rrp-8 Ribosomal RNA-processing protein 8, Caenorhabditis elegans

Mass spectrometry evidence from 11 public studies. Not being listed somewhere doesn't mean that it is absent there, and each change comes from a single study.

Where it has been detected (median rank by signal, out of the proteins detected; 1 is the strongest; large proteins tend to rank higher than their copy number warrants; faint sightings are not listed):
young adult; no. 1300 of 5400 (1 study)
gonad; no. 1600 of 2500 (1 study)
L4 larva; no. 2600 of 6000 (1 study)
whole body; no. 2400 of 5200 (3 studies, 2300 to 2500)
whole animal; no. 2600 of 5000 (3 studies, 1000 to 2700)

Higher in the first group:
added Hsp16.2 vs no added chaperone [insoluble fraction of lysate from non-synchronized hsp-17 deletion Caenorhabditis elegans heated at 37 °C]: quantified only in plus Hsp16.2 (n=4)
ncl-1 RNAi vs control RNAi at adult day 6 [whole adult Caenorhabditis elegans worms fed E. coli HT115]: 1.8x (n=5)

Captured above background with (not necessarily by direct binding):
UV-crosslinked vs non-crosslinked oligo(dT) capture, vhl-1(ok161) mutant [oligo(dT) pull-downs from young adult vhl-1(ok161) mutant Caenorhabditis elegans worms]: 10x (n=2)

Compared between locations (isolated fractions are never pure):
gonad vs intestine, tissue pooled from five worms [Caenorhabditis elegans]: quantified only in gonad, 5 worms (n=4)